**CRYAA – Alpha-crystallin A chain in Homo sapiens [P02489]**

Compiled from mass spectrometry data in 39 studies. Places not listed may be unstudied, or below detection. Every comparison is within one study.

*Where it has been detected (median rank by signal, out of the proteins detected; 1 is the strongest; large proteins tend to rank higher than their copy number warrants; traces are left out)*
* anterior lens capsule; no. 1 of 5500 (1 study)
* lens; no. 2 of 880 (2 studies, 2 to 3)
* retina; no. 45 of 4100 (2 studies, 38 to 52)
* teratoma; no. 48 of 3400 (1 study)
* epiretinal membrane; no. 28 of 1200 (1 study)
* inner limiting membrane; no. 34 of 670 (1 study)
* stem cell-derived cardiomyocyte aggregates; no. 180 of 4000 (1 study)
* lens capsule; no. 98 of 680 (2 studies, 82 to 110)
* vitreous humor; no. 120 of 600 (4 studies, 31 to 260)
* aqueous humor; no. 190 of 640 (2 studies, 86 to 290)
* kidney tubules; no. 640 of 5000 (1 study)
* articular cartilage; no. 220 of 490 (1 study)
* telencephalic organoids; no. 1000 of 5900 (1 study)
* kidney; no. 900 of 3000 (7 studies, 420 to 1800)
* kidney tubulointerstitium; no. 1600 of 6800 (1 study)
* kidney cortex; no. 1300 of 4600 (2 studies, 1200 to 1500)
* tubulointerstitium; no. 870 of 1300 (1 study)
* choroid plexus organoids; no. 3100 of 6300 (1 study)
* HSMM-C3 cells; no. 2900 of 4100 (1 study)
* iPSC-derived retinal pigment epithelium; no. 4100 of 7600 (1 study)
* double-positive cells; no. 3800 of 5800 (1 study)
* neurons; no. 3800 of 5800 (1 study)
* cerebral organoids; no. 4000 of 6100 (1 study)

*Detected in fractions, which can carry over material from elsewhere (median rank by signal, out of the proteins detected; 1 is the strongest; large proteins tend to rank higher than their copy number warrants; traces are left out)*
* lens, urea-insoluble fraction; no. 2 of 400 (1 study)
* retina, extracellular vesicles; no. 85 of 1300 (1 study)
* kidney tubulointerstitium, extracellular matrix-enriched fraction; no. 170 of 1500 (1 study)
* hippocampus, lysis buffer extract; no. 360 of 4300 (1 study)
* hippocampus, RIPA buffer extract; no. 380 of 4200 (1 study)

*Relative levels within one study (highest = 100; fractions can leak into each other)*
* SH-4 cells 100, G-361 cells 66, SK-MEL-3 cells 49, RPMI-7951 cells 33, down to A375 cells 11

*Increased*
* embryoid body differentiation vs undifferentiated stem cells — embryoid bodies differentiated from human H9 embryonic stem cells vs human H9 embryonic stem cells — 3.2x (n=3)
* middle-aged (48-64 years) vs young (18-22 years) transparent lenses — urea-insoluble fraction of human lenses — 2.9x (n=4)

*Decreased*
* 22Rv1 prostate cancer cells vs benign RWPE-1 cells, both in MEM — human 22Rv1 prostate cancer cells vs human RWPE-1 benign prostate epithelial cells — 2.9x (n=3)
* chromophobe renal cell carcinoma tumour vs adjacent healthy kidney tissue — adjacent non-tumour kidney tissue from patients with chromophobe renal cell carcinoma — quantified only in healthy kidney (n=10)
* LNCaP prostate cancer cells vs benign RWPE-1 cells, both in MEM — human LNCaP prostate cancer cells vs human RWPE-1 benign prostate epithelial cells — quantified only in RWPE-1 MEM (n=3)
* PC3 prostate cancer cells vs benign RWPE-1 cells, both in MEM — human PC3 prostate cancer cells vs human RWPE-1 benign prostate epithelial cells — quantified only in RWPE-1 MEM (n=3)
* 48 h after enzymatic dissociation vs undissociated monolayer — human induced pluripotent stem cell-derived retinal pigment epithelium monolayers — 1.6x (n=3)

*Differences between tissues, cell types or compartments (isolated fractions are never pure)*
* PC3 vs 22RV1 cells, both vehicle controls in full medium — Homo sapiens — 3.7x lower (n=2)